## RNA helicase (MGAL_10B063379), Mytilus galloprovincialis

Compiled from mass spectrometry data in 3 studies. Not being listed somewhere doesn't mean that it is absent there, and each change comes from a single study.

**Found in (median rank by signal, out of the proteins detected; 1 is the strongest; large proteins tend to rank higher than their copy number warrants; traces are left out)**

- oocytes — no. 320 of 2700 (1 study)
- gill — no. 450 of 3600 (1 study)
- hemocytes — no. 550 of 1100 (1 study)